## Dpt (Dermatopontin), Mus musculus [Q9QZZ6]

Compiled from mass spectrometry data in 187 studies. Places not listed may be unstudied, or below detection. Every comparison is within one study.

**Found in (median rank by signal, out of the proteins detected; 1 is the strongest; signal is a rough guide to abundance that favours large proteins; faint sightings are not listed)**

• back skin dermis — #28 of 1900 (1 study)
• paw skin — #110 of 6900 (2 studies, 100 to 120)
• cecal submucosal edema — #66 of 2100 (1 study)
• cornea — #52 of 1000 (2 studies, 47 to 58)
• ear dermis — #82 of 2000 (1 study)
• sciatic nerve — #150 of 6400 (5 studies, 140 to 2000)
• thoracic aorta — #180 of 7900 (1 study)
• cornea (Mus musculus with Homo sapiens) — #60 of 830 (1 study)
• adipose tissue — #210 of 6500 (1 study)
• aortic root — #140 of 2400 (1 study)
• aortic arch — #120 of 1300 (2 studies, 110 to 130)
• aorta — #220 of 4000 (4 studies, 120 to 600)
• subcutaneous white adipose tissue — #280 of 6100 (3 studies, 120 to 290)
• carotid artery — #72 of 300 (1 study)
• superior mesenteric artery — #240 of 2400 (1 study)
• flexor digitorum brevis muscle — #240 of 1700 (1 study)
• subcutaneous adipose tissue — #470 of 6200 (2 studies, 43 to 900)
• soleus muscle — #400 of 4200 (7 studies, 310 to 1000)
• gonadal adipose tissue — #520 of 6400 (1 study)
• jejunum — #520 of 5400 (3 studies, 430 to 1200)
• cerebrospinal fluid — #350 of 1800 (5 studies, 270 to 390)
• skin — #420 of 2600 (4 studies, 100 to 870)
• seminal vesicle — #220 of 560 (1 study)
• large intestine — #800 of 7300 (1 study)
• cardiomyocytes — #700 of 5500 (1 study)
• epididymal white adipose tissue — #790 of 5300 (4 studies, 360 to 1600)
• tendon — #480 of 1900 (2 studies, 130 to 840)
• cecum — #730 of 4200 (1 study)
• gonadal white adipocytes — #980 of 7600 (1 study)
• extensor digitorum longus muscle — #660 of 3400 (2 studies, 500 to 820)
• intestinal smooth muscle — #350 of 960 (1 study)
• dorsal root ganglion — #1100 of 8800 (2 studies, 930 to 1200)
• urine — #420 of 1300 (2 studies, 57 to 780)
• gastrocnemius muscle — #620 of 2700 (7 studies, 340 to 1200)
• skeletal muscle — #710 of 3500 (14 studies, middle half 450 to 1300)
• visceral adipose tissue — #980 of 6300 (2 studies, 280 to 1700)
• tibialis anterior muscle — #590 of 1900 (4 studies, 380 to 1100)
• back skin — #870 of 3600 (1 study)
• prostate — #850 of 3100 (2 studies, 590 to 1100)
• quadriceps muscle — #1000 of 4000 (3 studies, 340 to 1800)
• skin fibroblasts — #1200 of 5400 (1 study)
• intestinal crypt (Paneth cell-enriched) — #540 of 1000 (1 study)
• right ventricle — #1200 of 4600 (3 studies, 1200 to 1500)
• forepaw — #1000 of 3500 (1 study)
• muscle — #1000 of 3500 (2 studies, 470 to 1600)
• colon (Mus musculus with Citrobacter rodentium) — #1200 of 4700 (1 study)
• colon — #1100 of 3400 (9 studies, middle half 630 to 1500)
• brown adipose tissue — #1300 of 4600 (9 studies, middle half 730 to 1700)
• pancreas — #1700 of 7400 (2 studies, 1600 to 1700)
• stomach — #1700 of 7700 (3 studies, 730 to 2700)
• intestine — #1800 of 7600 (3 studies, 1300 to 1800)
• lung — #1600 of 6000 (12 studies, middle half 900 to 2000)
• blood plasma — #710 of 1100 (3 studies, 500 to 980)
• lung tumor — #1600 of 5500 (1 study)
• triceps brachii muscle — #1100 of 2000 (1 study)
• ovary — #2100 of 6900 (2 studies, 1900 to 2300)
• heart — #1700 of 4300 (22 studies, middle half 1200 to 2100)
• sublingual gland — #1600 of 3900 (1 study)
• thymus — #2300 of 7900 (2 studies, 2200 to 2400)
• left ventricle — #1800 of 4700 (4 studies, 1200 to 2200)
• submandibular gland — #1700 of 3900 (1 study)
• right atrium — #2100 of 5500 (2 studies, 1700 to 2500)
• proximal colon — #2600 of 5900 (1 study)
• calvaria — #2300 of 4600 (1 study)
• peripheral nerve — #2000 of 2900 (1 study)
• spleen — #3400 of 8400 (2 studies, 3100 to 3800)
• left atrium — #2800 of 5300 (2 studies, 2000 to 3500)
• testis — #3300 of 7200 (5 studies, 780 to 5700)
• blood myeloid cells — #3100 of 6000 (1 study)
• liver — #3300 of 6400 (21 studies, middle half 2900 to 4000)
• kidney — #3700 of 7400 (7 studies, 1900 to 6500)
• small intestine — #3100 of 5200 (1 study)
• kidney tubules — #3600 of 6600 (1 study)
• distal colon — #3500 of 6000 (1 study)
• ileum — #3700 of 6100 (1 study)
• neuroblastoma tumor — #4800 of 8200 (2 studies, 3700 to 5900)
• diaphragm — #4200 of 6100 (1 study)

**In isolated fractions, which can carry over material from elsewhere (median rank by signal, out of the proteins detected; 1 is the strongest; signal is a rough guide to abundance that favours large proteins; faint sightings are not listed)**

• pancreas, extracellular matrix-enriched fraction — #51 of 1200 (1 study)
• prostate dorsolateral lobe, extracellular matrix — #60 of 1200 (1 study)
• dermal fibroblasts, extracellular matrix — #27 of 110 (1 study)
• skeletal muscle, insoluble fraction — #120 of 1800 (1 study)
• gonadal white adipocytes, culture medium — #260 of 6900 (1 study)
• tail tendon, high salt/SDS extract — #180 of 1100 (1 study)
• heart, decellularized extracellular matrix — #360 of 2600 (1 study)
• dermal fibroblasts, culture medium — #310 of 1200 (2 studies, 130 to 490)
• blood serum, VLDL — #280 of 960 (1 study)
• tail tendon, soluble fraction — #470 of 2600 (1 study)
• lung, nuclear extract — #1800 of 7400 (1 study)

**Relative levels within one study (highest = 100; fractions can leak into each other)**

• right atrium 100, left atrium 42, right ventricle 15
• subcutaneous white adipose tissue 100, skeletal muscle 95, gonadal adipose tissue 52, heart 31, down to small intestine 8
• paw skin 100, sciatic nerve 99, dorsal root ganglion 13, dorsal spinal cord 1

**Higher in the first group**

• treated vs untreated, in distal colon of mice: 3.1× (n=8)
• Dmxl1 and Dmxl2 double knockout vs control sgRNA, in conditioned Opti-MEM medium (secretome) of doxycycline-induced Cas9 mouse embryonic fibroblasts: quantified only in Dmxl1/2 DKO (n=5)
• heterozygous Chchd10 mutant knock-in vs wild type, in heart tissue of mice: 1.7× (n=4)
• AAV wild-type Rbm20 vs PBS, in wild-type mice, in hearts of mice: 1.5× (n=4)
• desmin knock-out vs wild type, in left ventricular cardiac tissue of six-month-old mice: quantified only in desmin knock-out (n=5)
• high-fat diet-induced obesity vs chow-fed control, in inguinal white adipose tissue of adult male C57BL/6J mice: 2× (n=5)
• unilateral ureteral obstruction vs sham operation, in kidney of adult mice: quantified only in UUO (n=5)
• liver-specific Uox knockout vs control, in kidney of mice with hepatocyte-specific Uox deletion and control mice: 2.2× (n=6)
• hepatocyte Tsc1 knockout with RagA GTP vs wild type, in livers of adult female mice after 24 h fasting: 1.3× (n=4)
• advanced NASH (fibrotic) vs normal, in liver of mice: 3.6× (n=8)
• hepatocyte-specific Atg7 knockout vs control, in cytoplasmic fraction of livers from 3-month-old C57BL/6 mice: 11×
• bleomycin-induced fibrosis at day 28 vs healthy day 0, in lung tissue of mice: 1.5× (n=4)
• 14-week-old vs 4-week-old females, in sciatic nerve of C57BL/6J mice: 1.5× (n=3)
• homozygous R349P desmin knock-in vs wild type, type I fibers, in laser-microdissected type I fibers of soleus and tibialis anterior muscle from mice: 2.1× (n=3)
• oim/oim vs wild type, C57BL/6J background, in tail tendon of 18-week-old female C57BL/6J mice, high-salt and SDS extract fraction: 7.6× (n=3)
• Col1a2 null (tm1b) vs wild type, C57BL/6N background, in tail tendon of 18-week-old female C57BL/6N mice, high-salt and SDS extract fraction: 7.5× (n=3)
• proximal tubule megalin deletion vs Cre-negative control, before cardiac arrest and CPR, in 24 h urine collections from adult LRP2(fl/fl);apoE-Cre mice: 11× (n=2)

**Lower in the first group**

• Emc3 knockout vs floxed control, in brown adipose tissue of mice: 2.2× (n=3)
• unstable plaque vs healthy plaque-free artery, in carotid artery and aortic vessel segments of ApoE-/- C57BL/6J mice on a high-fat diet after tandem stenosis surgery: 2× (n=8)
• 18 months vs 3 months of age, A30P transgenic, in cerebrospinal fluid of mice: 1.6× (n=6)
• DSS colitis day 80 vs healthy, in decellularized extracellular matrix of colon from mice: 2.4× (n=5)
• Hpb infection (day 14) vs naive, in control mice, in duodenum of adult MCPT5WT x ST2f/f littermate control mice: 1.5× (n=4)
• 24 h 2D culture of primary hepatocytes vs whole liver, in primary hepatocytes isolated from liver of adult male C57BL/6NTac mice and 2D-cultured vs liver of adult male C57BL/6NTac mice: quantified only in Liver (n=8)
• spared nerve injury vs sham surgery, 14 days after, in sciatic nerve of 4-week-old female mice: 1.5× (n=5)

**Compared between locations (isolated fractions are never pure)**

• brain capillary fraction vs whole brain lysate, in Mus musculus: quantified only in brain capillaries (n=4)
• dorsal spinal cord vs dorsal root ganglia, in Mus musculus: 18× lower (n=6)
• villi vs crypts, both pair-fed, in Mus musculus: 3.1× lower (n=7)
• kidney vs liver, ZT4, in Mus musculus nuclear extract: quantified only in Kidney ZT4 (n=3)
• kidney vs liver, ZT7, in Mus musculus nuclear extract: quantified only in Kidney ZT7 (n=3)
• lung vs liver, ZT7, in Mus musculus nuclear extract: quantified only in Lung ZT7 (n=3)
• right atrium vs right ventricle, in heart tissue of mice: 6.5× higher (n=3)
• epithelial cell-enriched fraction vs whole jejunum tissue, in Mus musculus: 5.3× lower (n=9)
• tendon vs central muscle, in soleus muscle of mice, dissected into parts: quantified only in tendon (n=4)